## Cfh Complement factor H, Mus musculus

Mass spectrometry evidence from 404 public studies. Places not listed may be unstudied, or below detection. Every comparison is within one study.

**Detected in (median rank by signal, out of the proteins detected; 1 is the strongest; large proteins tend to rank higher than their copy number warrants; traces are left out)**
  synovial fluid | no. 16 of 2000 (1 study)
  blood serum | no. 24 of 350 (7 studies, 12 to 57)
  ascites | no. 62 of 1500 (2 studies, 59 to 65)
  blood plasma (Mus musculus with Candida albicans) | no. 41 of 450 (1 study)
  cerebrospinal fluid | no. 61 of 900 (8 studies, middle half 46 to 77)
  feces (microbial community with Mus musculus) | no. 64 of 750 (1 study)
  blood plasma | no. 52 of 450 (20 studies, middle half 37 to 58)
  peritoneal fluid | no. 38 of 160 (1 study)
  bronchoalveolar lavage fluid | no. 75 of 320 (5 studies, 43 to 120)
  peripheral nerve | no. 230 of 2900 (1 study)
  kidney glomerulus | no. 440 of 8800 (1 study)
  bloodstream-form parasites (Trypanosoma brucei brucei with Mus musculus) | no. 400 of 5300 (1 study)
  urine | no. 140 of 600 (4 studies, 54 to 230)
  cecal submucosal edema | no. 280 of 2100 (1 study)
  afferent mesenteric lymph | no. 120 of 330 (1 study)
  thoracic aorta | no. 580 of 7900 (1 study)
  diaphragm | no. 530 of 6100 (1 study)
  visceral adipose tissue | no. 550 of 6300 (2 studies, 260 to 840)
  subcutaneous adipose tissue | no. 580 of 6200 (2 studies, 220 to 950)
  efferent mesenteric lymph | no. 140 of 350 (1 study)
  subcutaneous white adipose tissue | no. 590 of 6100 (3 studies, 580 to 800)
  sciatic nerve | no. 560 of 5500 (6 studies, 120 to 1000)
  adipose tissue | no. 610 of 6500 (1 study)
  lung | no. 590 of 5700 (19 studies, middle half 410 to 1200)
  aortic arch | no. 340 of 1700 (3 studies, 130 to 980)
  right atrium | no. 630 of 5500 (2 studies, 240 to 1000)
  left atrium | no. 640 of 5300 (2 studies, 290 to 980)
  gonadal adipose tissue | no. 700 of 6400 (1 study)
  epididymal white adipose tissue | no. 610 of 4800 (5 studies, 220 to 850)
  aorta | no. 490 of 2800 (6 studies, 320 to 910)
  ovary | no. 790 of 6900 (2 studies, 420 to 1200)
  pancreatic ductal adenocarcinoma xenograft (Homo sapiens with Mus musculus) | no. 540 of 2800 (1 study)
  heart infarct border zone | no. 630 of 2900 (1 study)
  seminal vesicle | no. 280 of 560 (1 study)
  lung fibroblasts | no. 1000 of 7100 (1 study)
  tendon | no. 660 of 3000 (2 studies, 350 to 970)
  skin | no. 670 of 2700 (3 studies, 340 to 3700)
  kidney abscess (Mus musculus with Staphylococcus aureus) | no. 590 of 2100 (1 study)
  amniotic fluid | no. 300 of 530 (1 study)
  kidney (Mus musculus with Mouse kidney parvovirus) | no. 630 of 2100 (1 study)
  neuroblastoma tumor | no. 1300 of 8200 (2 studies, 1100 to 1400)
  heart | no. 830 of 3500 (34 studies, middle half 520 to 1100)
  muscle | no. 850 of 3500 (2 studies, 720 to 990)
  mammary xenograft tumor (Homo sapiens with Mus musculus) | no. 1300 of 8100 (1 study)
  kidney | no. 1000 of 5100 (24 studies, middle half 840 to 1700)
  saliva | no. 780 of 2700 (1 study)
  superior mesenteric artery | no. 740 of 2400 (1 study)
  glomeruli | no. 1500 of 9700 (1 study)
  abscess interface (Mus musculus with Staphylococcus aureus) | no. 720 of 2200 (1 study)
  glomerulus | no. 1200 of 6100 (5 studies, 350 to 1600)
  spleen | no. 1300 of 7000 (10 studies, middle half 960 to 1900)
  right ventricle | no. 1100 of 4800 (4 studies, 430 to 3100)
  cecal contents (microbial community with Mus musculus) | no. 680 of 1800 (1 study)
  peritoneal exudate cells | no. 1100 of 4700 (1 study)
  heart left ventricle | no. 880 of 2900 (7 studies, 440 to 1900)
  cornea | no. 530 of 1000 (2 studies, 500 to 560)
  gonadal white adipose tissue | no. 540 of 1000 (1 study)
  cornea (Mus musculus with Homo sapiens) | no. 510 of 830 (1 study)
  liver | no. 1200 of 4800 (83 studies, middle half 930 to 1700)
  dorsal root ganglion | no. 1600 of 7900 (3 studies, 1100 to 3400)
  brown adipose tissue | no. 1100 of 3800 (12 studies, middle half 760 to 1400)
  peritoneal macrophages | no. 1500 of 6800 (1 study)
  kidney cortex | no. 790 of 1800 (1 study)
  testis | no. 1500 of 5900 (7 studies, 640 to 3600)
  left ventricle | no. 1300 of 4700 (6 studies, 460 to 3100)
  sublingual gland | no. 1200 of 3900 (1 study)
  flexor digitorum brevis muscle | no. 830 of 1700 (1 study)
  paw skin | no. 1800 of 6900 (2 studies, 1600 to 1900)
  bone marrow | no. 1900 of 7600 (2 studies, 1300 to 2500)
  submandibular gland | no. 1300 of 3900 (1 study)
  small intestine | no. 1800 of 6900 (1 study)
  lung tumor | no. 1500 of 5000 (2 studies, 1100 to 2000)
  soleus muscle | no. 1500 of 4500 (6 studies, 950 to 1900)
  skeletal muscle | no. 1400 of 3700 (12 studies, middle half 1200 to 1700)
  peritoneal mast cells | no. 1500 of 4700 (1 study)
  aortic root | no. 1100 of 2400 (1 study)
  extensor digitorum longus muscle | no. 1400 of 3400 (2 studies, 910 to 1800)
  prefrontal cortex | no. 1900 of 6200 (3 studies, 1300 to 3400)
  cochlea | no. 880 of 1300 (1 study)
  hepatocytes | no. 2100 of 6600 (3 studies, 1800 to 2500)
  gastrocnemius muscle | no. 1500 of 3400 (4 studies, 1000 to 1900)
  colon (Mus musculus with Citrobacter rodentium) | no. 1800 of 4700 (1 study)
  jejunum | no. 2300 of 7600 (2 studies, 1500 to 3200)
  stomach | no. 2400 of 7700 (3 studies, 2000 to 3400)
  cecum | no. 1800 of 4200 (1 study)
  tibialis anterior muscle | no. 1400 of 2300 (2 studies, 1100 to 1600)
  colon | no. 1900 of 4400 (8 studies, middle half 1200 to 2500)
  hippocampal graft (Homo sapiens with Mus musculus) | no. 2500 of 7600 (1 study)
  pancreas | no. 2400 of 7000 (3 studies, 570 to 4100)
  back skin dermis | no. 1300 of 1900 (1 study)
  alveolar macrophages | no. 1900 of 4000 (1 study)
  circle of Willis | no. 2000 of 4000 (1 study)
  sperm | no. 2300 of 4600 (2 studies, 2100 to 2400)
  back skin | no. 2100 of 3600 (1 study)
  large intestine | no. 3000 of 7300 (1 study)
  quadriceps muscle | no. 2100 of 3100 (3 studies, 1200 to 2600)
  microglia | no. 3100 of 6300 (7 studies, 1900 to 5000)
  thymus | no. 3400 of 7900 (2 studies, 2900 to 4000)
  cerebellum | no. 3100 of 6000 (1 study)
  hippocampus | no. 3300 of 6700 (7 studies, 1800 to 4600)
  spinal cord | no. 2900 of 5400 (2 studies, 2300 to 3600)
  colon epithelial cells | no. 3500 of 7300 (2 studies, 2700 to 4200)
  muscle-tendon junction | no. 2400 of 3400 (1 study)
  intestine | no. 3200 of 6000 (4 studies, 1200 to 5300)
  gonadal white adipocytes | no. 3600 of 7600 (1 study)
  ileum | no. 3200 of 6100 (1 study)
  nucleus pulposus | no. 2700 of 4300 (1 study)
  liver endothelial cells | no. 2700 of 4100 (1 study)
  cerebral cortex | no. 3600 of 7000 (4 studies, 690 to 4700)
  MutuDC cells | no. 3500 of 6400 (1 study)
  cardiomyocytes | no. 3400 of 5500 (1 study)
  hypothalamus | no. 3900 of 7100 (3 studies, 3600 to 4900)
  brain | no. 3900 of 6800 (14 studies, middle half 2400 to 4400)
  thalamus | no. 4700 of 8800 (1 study)
  intestinal epithelial cells | no. 4500 of 7300 (1 study)
  striatum | no. 4800 of 8300 (2 studies, 4300 to 5200)
  proximal colon | no. 4100 of 5900 (1 study)
  retina | no. 4600 of 7500 (2 studies, 4200 to 5000)
  kidney tubules | no. 4400 of 6600 (1 study)
  cortex | no. 4700 of 6700 (1 study)
  spinal cord macrophages | no. 5700 of 8400 (1 study)

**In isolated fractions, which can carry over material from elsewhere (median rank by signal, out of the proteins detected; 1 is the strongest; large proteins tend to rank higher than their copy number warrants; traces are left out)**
  blood serum, glycoprotein enrichment | no. 7 of 600 (1 study)
  primary hepatocytes, culture medium | no. 22 of 2900 (1 study)
  blood serum, VLDL | no. 20 of 960 (1 study)
  blood serum, chylomicrons | no. 13 of 320 (1 study)
  blood plasma, extracellular vesicles | no. 44 of 1500 (3 studies, 24 to 120)
  3T3-J2 fibroblasts, culture medium | no. 39 of 1100 (1 study)
  liver, extracellular matrix | no. 73 of 2800 (1 study)
  blood serum, depleted of abundant proteins | no. 42 of 740 (5 studies, 22 to 74)
  cerebrospinal fluid, depleted of abundant proteins | no. 29 of 220 (1 study)
  Matrigel, extracellular matrix | no. 44 of 460 (1 study)
  reprogrammed hepatocytes, culture medium | no. 100 of 1700 (1 study)
  blood plasma, VLDL | no. 34 of 170 (1 study)
  AML12 cells, extracellular vesicles | no. 41 of 240 (1 study)
  blood serum, HDL | no. 69 of 610 (1 study)
  liver, post-nuclear supernatant | no. 220 of 3800 (1 study)
  blood plasma, extracellular vesicles (Mus musculus with Homo sapiens with Plasmodium vivax) | no. 60 of 250 (1 study)
  Engelbreth-Holm-Swarm sarcoma, extracellular matrix | no. 170 of 1600 (1 study)
  blood serum, extracellular vesicles (Mus musculus with Leishmania infantum) | no. 78 of 280 (1 study)
  heart left ventricle, soluble fraction | no. 290 of 3800 (1 study)
  brain endothelial cells, extracellular vesicles | no. 360 of 4900 (1 study)
  astrocytes, culture medium | no. 370 of 3400 (1 study)
  8661 pancreatic cancer cells, culture medium | no. 420 of 2600 (1 study)
  placenta, extracellular vesicles | no. 290 of 1200 (1 study)
  heart, mitochondria | no. 470 of 2500 (2 studies, 370 to 560)
  heart, membranes | no. 720 of 4900 (1 study)
  lung, extracellular vesicles | no. 600 of 2600 (1 study)
  lung, nuclear extract | no. 1100 of 7400 (1 study)
  liver, cytoplasm | no. 1100 of 6600 (1 study)
  gonadal white adipocytes, culture medium | no. 1200 of 6900 (1 study)
  tail tendon, soluble fraction | no. 750 of 2600 (1 study)
  kidney, nuclear extract | no. 1500 of 7200 (1 study)
  liver, nuclear extract | no. 1900 of 6500 (1 study)

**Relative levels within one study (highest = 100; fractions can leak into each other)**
  right atrium 100, left atrium 78, left ventricle 46, right ventricle 42
  liver 100, kidney 81, brain 31
  tendon 100, skeletal muscle 20, muscle-tendon junction 19
  microglia 100, cultured microglia 11
  kidney 100, liver 97, brain 46
  subcutaneous white adipose tissue 100, gonadal adipose tissue 75, heart 63, kidney 58, down to brain 8
  sciatic nerve 100, dorsal root ganglion 27, paw skin 12, dorsal spinal cord 2

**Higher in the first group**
  trametinib plus nintedanib (3 days) vs untreated [secreted proteins in concentrated culture supernatant of mouse 9091 pancreatic cancer cells]: 41× (n=3)
  trametinib plus nintedanib (7 days) vs untreated [secreted proteins in concentrated culture supernatant of mouse 9091 pancreatic cancer cells]: 120× (n=3)
  day 17 vs day 15 [amniotic fluid of mouse fetuses]: 2.5× (n=3)
  day 17 vs day 11 [amniotic fluid of mouse fetuses]: 5.4× (n=3)
  high-fat diet vs normal chow diet [aorta arch of adult male Ldlr-/- mice]: 3.3× (n=5)
  angiotensin II infusion vs saline [aorta segments of adult male Apoe-/- mice]: 1.6× (n=48)
  high-fat diet vs regular chow diet, 3 months [aorta of Ldlr-deficient mice]: 1.7× (n=4)
  high-fat diet vs regular chow diet, 6 months [aorta of Ldlr-deficient mice]: 2.6× (n=4)
  runner vs sedentary mice [albumin- and IgG-depleted blood plasma of adult mice]: 2× (n=8)
  Candida albicans infection vs naive, in wild-type mice [blood plasma of C57BL/6J wild-type mice]: 2.3× (n=6)
  Candida albicans infection vs naive, in TCRα-deficient mice [blood plasma of TCRα-deficient mice]: 2.4× (n=6)
  yeast infection (72 h) vs naive, in wild-type mice [blood plasma of 8-week-old C57BL/6J wild-type mice]: 2.3× (n=6)
  yeast infection (72 h) vs naive, in TCRα-knockout mice [blood plasma of 8-week-old TCRα-knockout mice]: 2.4× (n=6)
  malaria-associated ARDS at 7 days post-infection vs uninfected control [serum of adult male DBA/2 mice]: 1.5× (n=4)
  adenine-induced chronic kidney disease vs control diet, both vehicle-treated [tibial bone marrow of adult male C57BL/6JCrl mice]: 2× (n=5)
  carbon black (162 µg, day 1) vs vehicle control [bronchoalveolar lavage fluid of mice after intratracheal instillation]: 4× (n=3)
  LPS (48 h) vs unchallenged, mannose receptor knockout mice [bronchoalveolar lavage fluid of mice]: 1.7×
  unstable plaque vs healthy plaque-free artery [carotid artery and aortic vessel segments of ApoE-/- C57BL/6J mice on a high-fat diet after tandem stenosis surgery]: 3.6× (n=8)
  DSS-induced colitis vs healthy control [colon of adult C57BL/6 mice]: 2.3× (n=2)
  wild-type C. rodentium-attached cells (6 dpi) vs uninfected [EpCAM+ colonic epithelial cells sorted from distal colon of C57BL/6 mice]: 3.7× (n=3)
  CRM12 C. rodentium-attached cells (6 dpi) vs uninfected [EpCAM+ colonic epithelial cells sorted from distal colon of C57BL/6 mice]: 2.2× (n=3)
  C. rodentium-attached vs non-attached cells, wild-type infection at 6 dpi [EpCAM+ colonic epithelial cells sorted from distal colon of C57BL/6 mice]: 1.4× (n=3)
  treated vs untreated [distal colon of mice]: 5.5× (n=8)
  aged (24 months) vs young (2 months) [decellularized extracellular matrix of heart tissue from mice]: 1.7× (n=3)
  unilateral ureteral obstruction vs sham operation [kidney of adult mice]: 11× (n=5)
  ischemia-reperfusion injury vs sham, both on control diet [kidney of male mice]: 1.7× (n=3)
  ischemia-reperfusion injury vs sham, both on methionine-deprived diet [kidney of male mice]: 1.7× (n=3)
  Pkd1nl/nl vs wild type [extracted fraction of kidneys from mice]: 3.6× (n=4)
  liver-specific Uox knockout vs control [kidney of mice with hepatocyte-specific Uox deletion and control mice]: 1.7× (n=6)
  high-fat diet, L-NAME and chronic hypoxia vs standard chow diet [left ventricle of adult mice]: 1.9× (n=5)
  DEN-induced tumor vs saline-treated liver [mitochondria isolated from liver of adult C3H/HeJ mice]: 2× (n=8)
  DEN-induced tumor vs nontumor tissue of DEN-treated mice [mitochondria isolated from liver of adult C3H/HeJ mice]: 2.1× (n=9)
  SEKI melanoma xenograft cachexia vs tumour-free controls, females [liver of BALB/c nude mice]: 2.2× (n=2)
  SEKI melanoma xenograft cachexia vs tumour-free controls, males [liver of BALB/c nude mice]: 1.9× (n=2)
  CCl4 vs olive oil control [liver of male C57BL/6 mice]: 1.3× (n=3)
  hepatocyte Tsc1 knockout with RagA GTP vs wild type [livers of adult female mice after 24 h fasting]: 1.6× (n=4)
  advanced NASH (fibrotic) vs normal [liver of mice]: 1.9× (n=8)
  C26 tumour-bearing cachexia vs PBS control, both vehicle-treated [liver of adult male CD2F1 mice]: 2.7× (n=4)
  bleomycin vs saline, in Vcan heterozygous mice [lung tissue of mice]: 3.8× (n=3)
  bleomycin (21 days) vs PBS, in wild type [lung of adult C57BL/6J mice]: 1.7× (n=3)
  bafilomycin A1 vs mock [MutuDC dendritic cell line from mouse]: 2.7× (n=3)
  cerulein-induced acute pancreatitis vs sham [pancreas of mice]: 2.7× (n=6)
  treated vs untreated [proximal colon of mice]: 6× (n=8)
  Pkp2 conditional knockout vs control [right ventricle of mice]: 2× (n=5)
  old (20 months) vs young (3 months) [right ventricle of male C57BL/6J mice]: 1.6× (n=5)
  C26 cancer cachexia vs saline-injected control [myofibrillar fraction of gastrocnemius muscle of male CD2F1 mice]: 9.3× (n=6)
  skin incision vs sham [skin of mice]: 4× (n=3)
  imiquimod with vehicle gel vs vehicle gel only [back skin of adult mice]: 1.5× (n=6)
  4 weeks vs 1 week of age [spleen of C57BL/6J mice]: 2× (n=10)
  8 weeks vs 4 weeks of age [spleen of C57BL/6J mice]: 1.6× (n=10)
  smooth muscle-specific LRP1 knockout vs wild type [superior mesenteric artery of 14-week-old mice]: 3.4× (n=4)
  human aromatase overexpression (AROM+) vs wild type [testis of 11-month-old male mice]: 2.1× (n=3)
  NHWD870 (4 mg/kg, 3 weeks) vs untreated [testis of six-week-old male C57 mice]: 1.3× (n=3)
  proximal tubule megalin deletion vs Cre-negative control, before cardiac arrest and CPR [24 h urine collections from adult LRP2(fl/fl);apoE-Cre mice]: 9× (n=2)

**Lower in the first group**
  1 µM angiotensin II vs control [small extracellular vesicles from mouse brain endothelial cells]: 4× (n=3)
  germ-free vs conventional microbiota [cecum of adult female C57BL/6J mice]: 3× (n=7)
  cardiac-specific Cox10 knockout vs wild type [heart of young mice]: 1.5× (n=5)
  Lrrc58 siRNA B vs scramble siRNA [primary hepatocytes isolated from mouse liver, cultured]: 1.5× (n=5)
  Slc6a6 (TauT) knockout vs wild type [Lin-negative leukemia stem cells sorted from spleens of leukemic mice]: 1.7× (n=5)
  NPLC0393 vs no NPLC0393, both with CCl4 [liver of male C57BL/6 mice]: 1.5× (n=3)
  liver-specific Lonp1 knockout vs wild type [liver of mice]: 2.9× (n=3)
  partial hepatectomy vs control [liver of mice]: 1.6× (n=7)
  Adh5 knockout vs wild type, both bleomycin-treated [lung of adult C57BL/6J mice]: 1.6× (n=3)
  32 °C vs 37 °C, both in 350 mOsm/l medium [quiescent primary lung fibroblasts from mice, grown to confluence in culture]: 1.5× (n=2)
  CpG vs mock [MutuDC dendritic cell line from mouse]: quantified only in mock (n=3)
  DMXAA (4 h) vs DMSO [serum-free conditioned medium of mouse RAW264.7 macrophage cells]: 2× (n=3)
  CAG-TFAM overexpression vs control [skeletal muscle of C57BL/6N mice]: 2.5× (n=4)
  cold (5 °C) vs thermoneutral (30 °C), 3 weeks [subcutaneous white adipose tissue of male C57BL/6J mice]: 1.5× (n=5)
  corneal abrasion (18 h) vs basal, in Pax6+/+ mice [tears of adult female mice]: 2.9× (n=5)

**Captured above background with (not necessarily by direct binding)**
  PSD95 intrabody-TurboID vs control TurboID, AppNL-G-F mice, 1 month [biotinylated proteins captured from hippocampal CA1 pyramidal neurons of mice]: quantified only in APP 1m PSD95 (n=4)

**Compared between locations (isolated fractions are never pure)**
  dorsal spinal cord vs dorsal root ganglia [Mus musculus]: 18× lower (n=6)
  kidney vs brain [Mus musculus]: 2.6× higher (n=2)
  kidney vs brain [Mus musculus]: 2.1× higher (n=2)
  kidney vs liver, ZT4 [Mus musculus nuclear extract]: 1.5× higher (n=3)
  left atrium vs left ventricle [heart tissue of mice]: 1.6× higher (n=3)
  lobule layer 8 vs lobule layer 1 [hepatocytes sorted by CD73 and E-cadherin from mouse liver]: 3.6× higher (n=5)
  liver vs brain [Mus musculus]: 3.2× higher (n=2)
  liver vs brain [Mus musculus]: 2.1× higher (n=2)
  lung vs liver, ZT7 [Mus musculus nuclear extract]: 1.5× higher (n=3)
  lung vs liver, ZT10 [Mus musculus nuclear extract]: 1.7× higher (n=3)
  right atrium vs right ventricle [heart tissue of mice]: 2.4× higher (n=3)
  tendon vs central muscle [soleus muscle of mice, dissected into parts]: 4.8× higher (n=4)
  tendon vs muscle-tendon junction [soleus muscle of mice, dissected into parts]: 5.2× higher (n=4)